Title: 4-Methyl-5-thiazoleethanol

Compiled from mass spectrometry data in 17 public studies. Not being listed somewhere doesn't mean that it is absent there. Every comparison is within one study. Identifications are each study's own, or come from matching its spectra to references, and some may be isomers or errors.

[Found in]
* feces (Homo sapiens); 3 studies
* feces (Felis catus); 1 study
* IMR-90 cells (Homo sapiens); 1 study
* kidney (Mus musculus); 1 study
* cecum (Mus musculus with Escherichia coli); 1 study
* blood plasma (Mus musculus); 1 study
* cecum (Mus musculus with microbial community); 1 study
* heart (Mus musculus); 1 study
* cecal contents (Mus musculus); 1 study
* colon mucosa (Mus musculus); 1 study
* stomach contents (Mus musculus); 1 study
* proximal small intestine contents (Mus musculus); 1 study
* mid small intestine contents (Mus musculus); 1 study
* rumen fluid (Ovis aries); 1 study
* cultured cells (Porphyromonas gingivalis); 1 study
* small intestine lumen (microbial community with Homo sapiens); 1 study
* stool (microbial community with Homo sapiens); 1 study
* feces (microbial community with Homo sapiens); 1 study

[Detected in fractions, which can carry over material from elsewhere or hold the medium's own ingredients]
* HL-1 cells, culture medium (Mus musculus); 1 study

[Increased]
* feces of infants and young children; age 24 months vs birth: 39-fold (n=40)

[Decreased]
* culture medium of HL-1 atrial cardiomyocyte cells transduced with MuRF1 shRNA adenovirus vs culture medium of HL-1 atrial cardiomyocyte cells transduced with scrambled shRNA adenovirus; MuRF1 shRNA vs scrambled shRNA, after 6 h stretch: 3-fold (n=6)